Dmel\CG13124 LP20791p in Drosophila melanogaster

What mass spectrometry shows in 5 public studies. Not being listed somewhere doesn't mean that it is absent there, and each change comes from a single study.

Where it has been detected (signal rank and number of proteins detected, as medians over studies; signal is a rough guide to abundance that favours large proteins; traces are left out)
prepupa: #3900 of 6900 (1 study)
larva: #3500 of 5000 (1 study)

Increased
P. entomophila infection (16 h) vs uninfected [dissected guts of adult male Drosophila melanogaster]: 1.8x (n=5)
salm knockdown vs wild type [indirect flight muscles of adult Drosophila melanogaster]: 3.7x (n=2)
POLγ exonuclease-deficient mtDNA mutator vs tamas wild-type control [whole third instar Drosophila melanogaster larvae]: 2.1x (n=4)

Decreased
Fl(2)d knockdown vs lacZ control knockdown [Drosophila S2R+ cells]: 1.8x (n=4)